Saccharopine dehydrogenase (NAD(+), L-glutamate-forming) (AASS), Felis catus

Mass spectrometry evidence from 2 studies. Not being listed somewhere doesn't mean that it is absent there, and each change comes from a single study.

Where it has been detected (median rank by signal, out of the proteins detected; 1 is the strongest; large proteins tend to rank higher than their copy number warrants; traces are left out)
renal cortex [no. 140 of 2600 (1 study)]
renal medulla [no. 180 of 2400 (1 study)]
skeletal muscle [no. 1100 of 2100 (1 study)]